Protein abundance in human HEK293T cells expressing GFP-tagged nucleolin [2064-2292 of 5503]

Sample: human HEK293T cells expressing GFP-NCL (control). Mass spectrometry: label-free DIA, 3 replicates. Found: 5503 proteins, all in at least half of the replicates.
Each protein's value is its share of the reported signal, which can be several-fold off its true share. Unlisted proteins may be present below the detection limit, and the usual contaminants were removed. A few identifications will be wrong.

gene	accession	protein name	abundance (ppm)
ACADVL	P49748	Very long-chain specific acyl-CoA dehydrogenase, mitochondrial	71
BCKDHB	P21953	2-oxoisovalerate dehydrogenase subunit beta, mitochondrial	71
CYFIP1	Q7L576	Cytoplasmic FMR1-interacting protein 1	71
ARL2	P36404	ADP-ribosylation factor-like protein 2	71
HTT	P42858	Huntingtin	71
HSDL1	Q3SXM5	Inactive hydroxysteroid dehydrogenase-like protein 1	71
TWF1	Q12792	Twinfilin-1	71
FBXO22	Q8NEZ5	F-box only protein 22	71
PRPF38A	Q8NAV1	Pre-mRNA-splicing factor 38A	71
TXLNG	Q9NUQ3	Gamma-taxilin	71
GLS	O94925	Glutaminase kidney isoform, mitochondrial	71
SEC24B	O95487	Protein transport protein Sec24B	71
MAP7D3	Q8IWC1	MAP7 domain-containing protein 3	71
EGLN1	Q9GZT9	Egl nine homolog 1	71
DUSP3	P51452	Dual specificity protein phosphatase 3	71
TMED7	Q9Y3B3	Transmembrane emp24 domain-containing protein 7	71
CNOT9	Q92600	CCR4-NOT transcription complex subunit 9	71
PROCR	Q9UNN8	Endothelial protein C receptor	71
HAX1	O00165	HCLS1-associated protein X-1	71
MYO1C	O00159	Unconventional myosin-Ic	71
OGA	O60502	Protein O-GlcNAcase	71
APMAP	Q9HDC9	Adipocyte plasma membrane-associated protein	71
SMPD4	Q9NXE4	Sphingomyelin phosphodiesterase 4	71
UCK2	Q9BZX2	Uridine-cytidine kinase 2	71
ECHDC1	Q9NTX5	Ethylmalonyl-CoA decarboxylase	71
PBK	Q96KB5	Lymphokine-activated killer T-cell-originated protein kinase	71
GCDH	Q92947	Glutaryl-CoA dehydrogenase, mitochondrial	71
DDX52	Q9Y2R4	Probable ATP-dependent RNA helicase DDX52	71
CDC73	Q6P1J9	Parafibromin	70
COPS7A	Q9UBW8	COP9 signalosome complex subunit 7a	70
RBM15	Q96T37	RNA-binding protein 15	70
SBNO1	A3KN83	Protein strawberry notch homolog 1	70
MED15	Q96RN5	Mediator of RNA polymerase II transcription subunit 15	70
NDUFS8	O00217	NADH dehydrogenase [ubiquinone] iron-sulfur protein 8, mitochondrial	70
TMEM11	P17152	Transmembrane protein 11, mitochondrial	70
TTC1	Q99614	Tetratricopeptide repeat protein 1	70
TRIM33	Q9UPN9	E3 ubiquitin-protein ligase TRIM33	70
PDXK	O00764	Pyridoxal kinase	70
TXLNA	P40222	Alpha-taxilin	70
MARK2	Q7KZI7	Serine/threonine-protein kinase MARK2	70
MAP3K20	Q9NYL2	Mitogen-activated protein kinase kinase kinase 20	70
NFATC2IP	Q8NCF5	NFATC2-interacting protein	70
RAVER1	Q8IY67	Ribonucleoprotein PTB-binding 1	70
GNA11	P29992	Guanine nucleotide-binding protein subunit alpha-11	70
GIGYF2	Q6Y7W6	GRB10-interacting GYF protein 2	70
NDUFAF3	Q9BU61	NADH dehydrogenase [ubiquinone] 1 alpha subcomplex assembly factor 3	70
IMPDH1	P20839	Inosine-5'-monophosphate dehydrogenase 1	70
AGTRAP	Q6RW13	Type-1 angiotensin II receptor-associated protein	70
ALDH3A2	P51648	Aldehyde dehydrogenase family 3 member A2	70
RHOT2	Q8IXI1	Mitochondrial Rho GTPase 2	70
UBE2O	Q9C0C9	(E3-independent) E2 ubiquitin-conjugating enzyme	70
ESYT2	A0FGR8	Extended synaptotagmin-2	70
DDX41	Q9UJV9	Probable ATP-dependent RNA helicase DDX41	70
SMAD2	Q15796	Mothers against decapentaplegic homolog 2	70
RIC8A	Q9NPQ8	Chaperone Ric-8A	70
XAB2	Q9HCS7	Pre-mRNA-splicing factor SYF1	70
TRMT2A	Q8IZ69	tRNA (uracil-5-)-methyltransferase homolog A	70
THRAP3	Q9Y2W1	Thyroid hormone receptor-associated protein 3	70
NRBP1	Q9UHY1	Nuclear receptor-binding protein	69
EFL1	Q7Z2Z2	Elongation factor-like GTPase 1	69
KRT8	P05787	Keratin, type II cytoskeletal 8	69
POLR1F	Q3B726	DNA-directed RNA polymerase I subunit RPA43	69
MRPL21	Q7Z2W9	Large ribosomal subunit protein bL21m	69
SMAP2	Q8WU79	Stromal membrane-associated protein 2	69
CGGBP1	Q9UFW8	CGG triplet repeat-binding protein 1	69
SLC25A22	Q9H936	Mitochondrial glutamate carrier 1	69
RNASEH2C	Q8TDP1	Ribonuclease H2 subunit C	69
PRKCD	Q05655	Protein kinase C delta type	69
NDUFB6	O95139	NADH dehydrogenase [ubiquinone] 1 beta subcomplex subunit 6	69
HMGN5	P82970	High mobility group nucleosome-binding domain-containing protein 5	69
DRG2	P55039	Developmentally-regulated GTP-binding protein 2	69
TBC1D22A	Q8WUA7	TBC1 domain family member 22A	69
GTPBP10	A4D1E9	GTP-binding protein 10	69
PPP4R3A	Q6IN85	Serine/threonine-protein phosphatase 4 regulatory subunit 3A	69
DNAJC8	O75937	DnaJ homolog subfamily C member 8	69
HIKESHI	Q53FT3	Protein Hikeshi	69
PAM16	Q9Y3D7	Mitochondrial import inner membrane translocase subunit TIM16	69
DNAJC9	Q8WXX5	DnaJ homolog subfamily C member 9	69
PACSIN2	Q9UNF0	Protein kinase C and casein kinase substrate in neurons protein 2	69
RAB3GAP1	Q15042	Rab3 GTPase-activating protein catalytic subunit	68
NELFCD	Q8IXH7	Negative elongation factor C/D	68
AKR1A1	P14550	Aldo-keto reductase family 1 member A1	68
AK3	Q9UIJ7	GTP:AMP phosphotransferase AK3, mitochondrial	68
PRPF38B	Q5VTL8	Pre-mRNA-splicing factor 38B	68
NCBP3	Q53F19	Nuclear cap-binding protein subunit 3	68
UTP15	Q8TED0	U3 small nucleolar RNA-associated protein 15 homolog	68
MOCS2	O96007	Molybdopterin synthase catalytic subunit	68
DCPS	Q96C86	m7GpppX diphosphatase	68
ZCCHC8	Q6NZY4	Zinc finger CCHC domain-containing protein 8	68
KEAP1	Q14145	Kelch-like ECH-associated protein 1	68
GALNT1	Q10472	Polypeptide N-acetylgalactosaminyltransferase 1	68
ANAPC7	Q9UJX3	Anaphase-promoting complex subunit 7	68
THOC6	Q86W42	THO complex subunit 6	68
PPP4R2	Q9NY27	Serine/threonine-protein phosphatase 4 regulatory subunit 2	68
STAM	Q92783	Signal transducing adapter molecule 1	68
NDUFS7	O75251	NADH dehydrogenase [ubiquinone] iron-sulfur protein 7, mitochondrial	68
RPS6KA3	P51812	Ribosomal protein S6 kinase alpha-3	68
DOCK11	Q5JSL3	Dedicator of cytokinesis protein 11	68
MRPL43	Q8N983	Large ribosomal subunit protein mL43	68
DHX40	Q8IX18	Probable ATP-dependent RNA helicase DHX40	67
CRTAP	O75718	Cartilage-associated protein	67
GINS2	Q9Y248	DNA replication complex GINS protein PSF2	67
VPS53	Q5VIR6	Vacuolar protein sorting-associated protein 53 homolog	67
PLD3	Q8IV08	5'-3' exonuclease PLD3	67
P3H4	Q92791	Endoplasmic reticulum protein SC65	67
CNP	P09543	2',3'-cyclic-nucleotide 3'-phosphodiesterase	67
IMPA1	P29218	Inositol monophosphatase 1	67
SEC11A	P67812	Signal peptidase complex catalytic subunit SEC11A	67
COG6	Q9Y2V7	Conserved oligomeric Golgi complex subunit 6	67
PUS7	Q96PZ0	Pseudouridylate synthase 7 homolog	67
EED	O75530	Polycomb protein EED	67
NDUFA11	Q86Y39	NADH dehydrogenase [ubiquinone] 1 alpha subcomplex subunit 11	67
SUPV3L1	Q8IYB8	ATP-dependent RNA helicase SUPV3L1, mitochondrial	67
NBN	O60934	Nibrin	67
RAP2B	P61225	Ras-related protein Rap-2b	67
ZCCHC3	Q9NUD5	Zinc finger CCHC domain-containing protein 3	67
USP15	Q9Y4E8	Ubiquitin carboxyl-terminal hydrolase 15	67
ETHE1	O95571	Persulfide dioxygenase ETHE1, mitochondrial	66
CAT	P04040	Catalase	66
CCDC12	Q8WUD4	Coiled-coil domain-containing protein 12	66
AATF	Q9NY61	Protein AATF	66
TXNDC9	O14530	Thioredoxin domain-containing protein 9	66
ISG20L2	Q9H9L3	Interferon-stimulated 20 kDa exonuclease-like 2	66
KDM5C	P41229	Lysine-specific demethylase 5C	66
CARNMT1	Q8N4J0	Carnosine N-methyltransferase	66
NCAPD3	P42695	Condensin-2 complex subunit D3	66
AURKA	O14965	Aurora kinase A	66
NCOA5	Q9HCD5	Nuclear receptor coactivator 5	66
MRPS28	Q9Y2Q9	Small ribosomal subunit protein bS1m	66
ALKBH5	Q6P6C2	RNA demethylase ALKBH5	66
RNF40	O75150	E3 ubiquitin-protein ligase BRE1B	66
ZNF598	Q86UK7	E3 ubiquitin-protein ligase ZNF598	66
GTF3C1	Q12789	General transcription factor 3C polypeptide 1	66
REPS1	Q96D71	RalBP1-associated Eps domain-containing protein 1	66
HEXIM1	O94992	Protein HEXIM1	66
TNPO3	Q9Y5L0	Transportin-3	65
RABGGTA	Q92696	Geranylgeranyl transferase type-2 subunit alpha	65
ANKRD50	Q9ULJ7	Ankyrin repeat domain-containing protein 50	65
FANCI	Q9NVI1	Fanconi anemia group I protein	65
DPYSL3	Q14195	Dihydropyrimidinase-related protein 3	65
RTF1	Q92541	RNA polymerase-associated protein RTF1 homolog	65
EDF1	O60869	Endothelial differentiation-related factor 1	65
ALG1	Q9BT22	Chitobiosyldiphosphodolichol beta-mannosyltransferase	65
SUDS3	Q9H7L9	Sin3 histone deacetylase corepressor complex component SDS3	65
KIF16B	Q96L93	Kinesin-like protein KIF16B	65
MRPL16	Q9NX20	Large ribosomal subunit protein uL16m	65
SETD1A	O15047	Histone-lysine N-methyltransferase SETD1A	65
DPF2	Q92785	Zinc finger protein ubi-d4	65
KDM3B	Q7LBC6	Lysine-specific demethylase 3B	65
GTF3C3	Q9Y5Q9	General transcription factor 3C polypeptide 3	65
NDUFB4	O95168	NADH dehydrogenase [ubiquinone] 1 beta subcomplex subunit 4	65
WDHD1	O75717	WD repeat and HMG-box DNA-binding protein 1	65
CLIC4	Q9Y696	Chloride intracellular channel protein 4	65
SPR	P35270	Sepiapterin reductase	65
GMPPA	Q96IJ6	Mannose-1-phosphate guanylyltransferase regulatory subunit alpha	65
COA7	Q96BR5	Cytochrome c oxidase assembly factor 7	65
MIEN1	Q9BRT3	Migration and invasion enhancer 1	65
NOSIP	Q9Y314	Nitric oxide synthase-interacting protein	65
SFXN2	Q96NB2	Sideroflexin-2	65
HTRA2	O43464	Serine protease HTRA2, mitochondrial	64
ATXN2L	Q8WWM7	Ataxin-2-like protein	64
TPD52	P55327	Tumor protein D52	64
EIF4B	P23588	Eukaryotic translation initiation factor 4B	64
LAMC1	P11047	Laminin subunit gamma-1	64
UCK1	Q9HA47	Uridine-cytidine kinase 1	64
EIF4G3	O43432	Eukaryotic translation initiation factor 4 gamma 3	64
ABCC4	O15439	ATP-binding cassette sub-family C member 4	64
MRPL46	Q9H2W6	Large ribosomal subunit protein mL46	64
PATL1	Q86TB9	Protein PAT1 homolog 1	64
FASTKD2	Q9NYY8	FAST kinase domain-containing protein 2, mitochondrial	64
MYO1B	O43795	Unconventional myosin-Ib	64
PARN	O95453	Poly(A)-specific ribonuclease PARN	64
PFDN5	Q99471	Prefoldin subunit 5	64
IPO11	Q9UI26	Importin-11	64
CWF19L1	Q69YN2	CWF19-like protein 1	64
CASP3	P42574	Caspase-3	64
CD47	Q08722	Leukocyte surface antigen CD47	64
NOC4L	Q9BVI4	Nucleolar complex protein 4 homolog	64
HSPA2	P54652	Heat shock-related 70 kDa protein 2	64
AK4	P27144	Adenylate kinase 4, mitochondrial	64
SMC5	Q8IY18	Structural maintenance of chromosomes protein 5	64
WDR46	O15213	WD repeat-containing protein 46	64
PMM2	O15305	Phosphomannomutase 2	64
COX6B1	P14854	Cytochrome c oxidase subunit 6B1	64
PPP2R2A	P63151	Serine/threonine-protein phosphatase 2A 55 kDa regulatory subunit B alpha isoform	64
PCYT1A	P49585	Choline-phosphate cytidylyltransferase A	64
WASF2	Q9Y6W5	Actin-binding protein WASF2	64
ZFC3H1	O60293	Zinc finger C3H1 domain-containing protein	63
SUGP2	Q8IX01	SURP and G-patch domain-containing protein 2	63
RAB23	Q9ULC3	Ras-related protein Rab-23	63
SLC27A4	Q6P1M0	Long-chain fatty acid transport protein 4	63
SLBP	Q14493	Histone RNA hairpin-binding protein	63
MVD	P53602	Diphosphomevalonate decarboxylase	63
TKFC	Q3LXA3	Triokinase/FMN cyclase	63
CUTC	Q9NTM9	Copper homeostasis protein cutC homolog	63
STAG2	Q8N3U4	Cohesin subunit SA-2	63
PPHLN1	Q8NEY8	Periphilin-1	63
PIK3R4	Q99570	Phosphoinositide 3-kinase regulatory subunit 4	63
TST	Q16762	Thiosulfate sulfurtransferase	63
HPS6	Q86YV9	BLOC-2 complex member HPS6	63
AQR	O60306	RNA helicase aquarius	63
TBCB	Q99426	Tubulin-folding cofactor B	63
ADNP	Q9H2P0	Activity-dependent neuroprotector homeobox protein	63
HIP1	O00291	Huntingtin-interacting protein 1	63
EML4	Q9HC35	Echinoderm microtubule-associated protein-like 4	63
ELAVL2	Q12926	ELAV-like protein 2	63
DDRGK1	Q96HY6	DDRGK domain-containing protein 1	63
MAP1S	Q66K74	Microtubule-associated protein 1S	62
ATG4B	Q9Y4P1	Cysteine protease ATG4B	62
CORO7	P57737	Coronin-7	62
PRPF39	Q86UA1	Pre-mRNA-processing factor 39	62
COQ8A	Q8NI60	Atypical kinase COQ8A, mitochondrial	62
TMEM263	Q8WUH6	Transmembrane protein 263	62
NUP153	P49790	Nuclear pore complex protein Nup153	62
DCAF16	Q9NXF7	DDB1- and CUL4-associated factor 16	62
DNAJC19	Q96DA6	Mitochondrial import inner membrane translocase subunit TIM14	62
STEAP3	Q658P3	Metalloreductase STEAP3	62
AFDN	P55196	Afadin	62
IGBP1	P78318	Immunoglobulin-binding protein 1	62
CAMK2D	Q13557	Calcium/calmodulin-dependent protein kinase type II subunit delta	62
EMC2	Q15006	ER membrane protein complex subunit 2	62
EXOC2	Q96KP1	Exocyst complex component 2	62
FUCA2	Q9BTY2	Plasma alpha-L-fucosidase	62
ADISSP	Q9GZN8	Adipose-secreted signaling protein	62
SRP19	P09132	Signal recognition particle 19 kDa protein	62
FAHD2A	Q96GK7	Oxaloacetate tautomerase FAHD2A, mitochondrial	62
TRAPPC3	O43617	Trafficking protein particle complex subunit 3	62
SMAP	O00193	Small acidic protein	62
HLA-C	P10321	HLA class I histocompatibility antigen, C alpha chain	62